# Proteome of human WA09 embryonic stem cells (rows 1–354 of 9572)

Undifferentiated WA09 (H9) human embryonic stem cells were lysed whole and their proteins measured by TMT-labelled mass spectrometry. These cells were the starting material for a protocol that makes neural crest stem cells and then craniofacial cartilage organoids.

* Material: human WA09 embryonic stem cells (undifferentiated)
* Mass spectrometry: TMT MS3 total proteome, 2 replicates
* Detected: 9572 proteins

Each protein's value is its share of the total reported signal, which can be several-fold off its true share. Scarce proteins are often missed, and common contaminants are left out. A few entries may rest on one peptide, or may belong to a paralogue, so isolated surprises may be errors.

L1TD1: 0.31%, seen in 1 of 2; HSP90AA1: 0.27%; NCL: 0.26%; ACTA2: 0.24%; NASP: 0.23%; HSPA8: 0.23%; GAPDH: 0.21%; FLNA: 0.2%; FASN: 0.19%; AKAP12: 0.18%; EEF2: 0.17%; NPM1: 0.17%; VCL: 0.17%; PRKDC: 0.16%; PARP1: 0.15%; SPTAN1: 0.15%; CCT5: 0.15%.
MYH10: 0.14%; STIP1: 0.14%; UGP2: 0.14%; RANBP2: 0.14%; HNRNPC: 0.14%; H2BC1: 0.14%; XRCC5: 0.14%; RRBP1: 0.14%; HNRNPU: 0.14%; HSP90AB1: 0.13%; IGF2BP1: 0.13%; EIF3A: 0.13%; XRCC6: 0.13%; MKI67: 0.13%; ILF3: 0.13%; PRPF8: 0.13%; TOP2A: 0.13%.
DYNC1H1: 0.13%; TUBA1A: 0.13%; H3C1: 0.13%; SSB: 0.12%; HNRNPM: 0.12%; MDN1: 0.12%; HSPD1: 0.12%; SPTBN1: 0.12%; TPR: 0.12%; EEF1A2: 0.12%; PRRC2C: 0.12%; TKT: 0.12%; RPS3A: 0.12%; NOLC1: 0.11%; LDHB: 0.11%; HNRNPK: 0.11%; HSP90B1: 0.11%.
H4C1: 0.11%; HSPA5: 0.11%; RPS27A: 0.11%; PSIP1: 0.11%; TOP1: 0.11%; THRAP3: 0.1%; SMARCC1: 0.1%; EIF4G1: 0.1%; HSPA4: 0.1%; AASS: 0.1%; MAP4: 0.1%; SFPQ: 0.1%; SNRNP200: 0.1%; H1-5: 0.1%; LRPPRC: 0.1%; RPL3: 0.1%; ACLY: 0.1%.
SF3B2: 0.1%; MATR3: 0.1%; SMC3: 0.1%; IDH1: 0.1%; DHX9: 0.099%; NAA15: 0.099%; IGF2BP3: 0.098%; TCOF1: 0.098%; ENO1: 0.097%; CCT2: 0.097%; NUDC: 0.097%; DDX21: 0.097%; EIF4B: 0.096%; ADAR: 0.096%; PSAT1: 0.096%; HSPA9: 0.096%; CAD: 0.095%.
RPS4X: 0.094%; TRIM28: 0.094%; MYH9: 0.094%; TP53BP1: 0.094%; GCN1: 0.094%; SF3B1: 0.094%; CCT8: 0.093%; PRDX1: 0.093%; MACF1: 0.093%; YWHAE: 0.092%; FLNB: 0.092%; HNRNPA3: 0.092%; EZR: 0.092%; HMGA1: 0.09%; LMNB1: 0.09%; NUMA1: 0.089%; RCC2: 0.089%.
MAP1B: 0.089%; CHD4: 0.088%; H2AX: 0.088%; PDCD11: 0.088%; MTHFD1: 0.088%; HSPE1: 0.087%; SF3B3: 0.087%; EPRS1: 0.087%; HTATSF1: 0.087%; YARS1: 0.086%; RPL6: 0.086%; MCM6: 0.086%; PLEC: 0.085%; CSE1L: 0.085%; RPLP0: 0.085%; AARS1: 0.085%; SERBP1: 0.085%.
TOP2B: 0.084%; LTA4H: 0.084%; SMARCA1: 0.083%; GTF2I: 0.083%; HNRNPR: 0.083%; MSH6: 0.082%; DPYSL3: 0.082%; RPL14: 0.082%; TJP1: 0.081%; HMGB1: 0.081%; VCP: 0.081%; AP2B1: 0.08%; CCT3: 0.08%; UBR4: 0.08%; RPL4: 0.08%; LMNB2: 0.08%; SMC1A: 0.079%.
SMC2: 0.079%; POTEI: 0.079%; SMC4: 0.079%; CCT6A: 0.079%; KHSRP: 0.078%; PGAM1: 0.078%; CTNNA1: 0.078%; RPL18A: 0.078%; PDIA4: 0.078%; ACIN1: 0.078%; EIF3C: 0.077%; PABPC1: 0.077%; PHGDH: 0.077%; RPL13A: 0.077%; CSDE1: 0.077%; LIN28A: 0.076%; CLTC: 0.076%.
MCM3: 0.075%; MCM4: 0.075%; TPM2: 0.075%; CNOT1: 0.075%; PSMD2: 0.075%; SMARCA5: 0.074%; HELLS: 0.074%; FUBP1: 0.073%; NPEPPS: 0.073%; RPS10: 0.073%; IPO5: 0.073%; GPI: 0.072%; TRIM71: 0.072%; DDX17: 0.072%; UBA1: 0.072%; SMARCA4: 0.072%; ALDOA: 0.072%.
MYBBP1A: 0.072%; FKBP4: 0.071%; TUBB3: 0.071%; RPS2: 0.071%; DHX15: 0.071%; TLN1: 0.071%; SET: 0.07%; HDLBP: 0.07%; H1-3: 0.07%; HSPH1: 0.069%; EEF1A1: 0.069%; NUP93: 0.069%; UBTF: 0.069%; HNRNPA1: 0.068%; EPB41L2: 0.068%; TALDO1: 0.068%; GMPS: 0.068%.
RPL5: 0.068%; SSRP1: 0.067%; DARS1: 0.067%; EEF1D: 0.067%; HSD17B4: 0.067%; DDX5: 0.067%; CCT7: 0.067%; MDH1: 0.067%; LARS1: 0.066%; CKAP5: 0.066%; RPL23A: 0.066%; RPS9: 0.066%; RPS3: 0.066%; BZW1: 0.066%; RPA1: 0.066%; PDIA3: 0.066%; PAICS: 0.066%.
DBN1: 0.065%; KTN1: 0.065%; POLR2A: 0.065%; MCM5: 0.065%; CCAR2: 0.065%; ATIC: 0.065%; ZNF638: 0.065%; RPS16: 0.065%; YWHAZ: 0.065%; CAND1: 0.065%; RBMXL1: 0.065%; SERPINH1: 0.064%; XPO1: 0.064%; MTA1: 0.064%; RIF1: 0.064%; DDB1: 0.064%; FLNC: 0.064%.
IMPDH2: 0.063%; HNRNPUL1: 0.063%; SUPT16H: 0.063%; DNMT3A: 0.063%; GSPT1: 0.063%; ACTN4: 0.063%; SRRM2: 0.063%; MCM7: 0.063%; PNN: 0.063%; RTRAF: 0.063%; LARP1: 0.062%; SART3: 0.062%; EDF1: 0.062%; PCNA: 0.062%; SAFB2: 0.061%; CNBP: 0.061%; LDHA: 0.061%.
ST13: 0.061%; MARCKS: 0.061%; SLTM: 0.061%; WDR1: 0.061%; CTNND1: 0.061%; BAZ1B: 0.06%; ATP5F1A: 0.06%; PABPC4: 0.06%; BTF3: 0.06%; PHF6: 0.06%; PDS5B: 0.06%; EIF5A: 0.06%; TAF15: 0.059%; PRMT1: 0.059%; EIF5B: 0.059%; ASNS: 0.059%; DDX1: 0.059%.
NES: 0.059%; RBM14: 0.059%; RANGAP1: 0.059%; FKBP3: 0.059%; DNMT3B: 0.059%; FSCN1: 0.059%; HUWE1: 0.059%; IGF2R: 0.058%; PSMD11: 0.058%; DDX39B: 0.058%; PPIA: 0.058%; DDX3X: 0.058%; TLN2: 0.058%; MAT2A: 0.058%; PPAT: 0.058%; RPL7A: 0.058%; DNMT1: 0.058%.
GART: 0.058%; DPYSL2: 0.057%; GLOD4: 0.057%; SYNE2: 0.057%; HNRNPD: 0.057%; RPL13: 0.057%; BCLAF1: 0.057%; NUP133: 0.057%; EIF4G2: 0.057%; BPTF: 0.057%; PSMA1: 0.057%; SYNCRIP: 0.057%; PA2G4: 0.057%; ACACA: 0.056%; CTNNB1: 0.056%; MAGED2: 0.056%; PLS3: 0.056%.
KHDRBS1: 0.056%; NUP50: 0.056%; AHCY: 0.056%; P4HB: 0.056%; PFAS: 0.056%; CALR: 0.056%; HNRNPAB: 0.055%; TCP1: 0.055%; FKBP5: 0.055%; LIG3: 0.055%; RPL10: 0.055%; ETF1: 0.055%; CFL1: 0.055%; NUP205: 0.055%; PDCD6IP: 0.055%; RBM4: 0.055%; NLN: 0.054%.
GDI2: 0.054%; IQGAP1: 0.054%; RBM25: 0.054%; RACK1: 0.054%; EIF3L: 0.054%; TCERG1: 0.054%; MARCKSL1: 0.054%; CENPF: 0.054%; CAP1: 0.054%; RTCB: 0.054%; MCM2: 0.054%; PGK1: 0.054%; SMCHD1: 0.054%; CAPRIN1: 0.054%; DDX46: 0.054%; BASP1: 0.053%; HCFC1: 0.053%.
CCAR1: 0.053%; EIF4A3: 0.053%; NONO: 0.053%; TARS1: 0.053%; U2SURP: 0.053%; USP7: 0.053%; DSP: 0.053%; RDX: 0.053%; KRT8: 0.053%; RPL12: 0.053%; SALL2: 0.052%; HNRNPH1: 0.052%; SNRNP70: 0.052%; PDIA6: 0.052%; HEATR1: 0.052%; TAGLN: 0.052%; MYO1B: 0.052%.
STRAP: 0.052%; RPL10A: 0.052%; HDGF: 0.052%; RPL18: 0.052%; KPNA2: 0.051%; CTTN: 0.051%; HMGB3: 0.051%; RPL31: 0.051%; KDM3B: 0.051%; PSPC1: 0.051%; TRAP1: 0.051%; EEF1G: 0.051%; PGD: 0.051%; PSMD3: 0.051%.

L1TD1, an RNA-binding protein typical of pluripotent cells, leads the list, and the proliferation markers MKI67 and TOP2A and the oncofetal RNA-binding protein IGF2BP1 also rank high. The actin entry named for the smooth-muscle isoform probably gathers peptides shared with the cytoplasmic actins.